CHLRE_01g014800v5 (DNA mismatch repair proteins mutS family domain-containing protein) in Chlamydomonas reinhardtii

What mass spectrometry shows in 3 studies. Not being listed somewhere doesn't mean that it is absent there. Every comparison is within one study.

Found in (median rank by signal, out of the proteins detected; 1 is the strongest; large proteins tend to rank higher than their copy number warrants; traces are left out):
cultured cells  rank 7100 of 11000 (1 study)

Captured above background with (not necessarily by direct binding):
HA-tagged uL5 pull-down (chloramphenicol) vs untagged control pull-down — anti-HA pull-downs from Chlamydomonas reinhardtii cells — quantified only in uL5 chloramphenicol (n=3)
uL5c-HA pull-down vs untagged control, both at 25 °C — anti-HA pull-downs of plastid ribosomes (uL5c-HA) from Chlamydomonas reinhardtii CC-1690 cells vs anti-HA pull-downs from Chlamydomonas reinhardtii CC-1690 cells without HA-tagged protein — quantified only in L5-HA 25C (n=3)
uL5c-HA pull-down vs untagged control, both after 180 min at 40 °C — anti-HA pull-downs of plastid ribosomes (uL5c-HA) from Chlamydomonas reinhardtii CC-1690 cells vs anti-HA pull-downs from Chlamydomonas reinhardtii CC-1690 cells without HA-tagged protein — quantified only in L5-HA 180 min heat (n=3)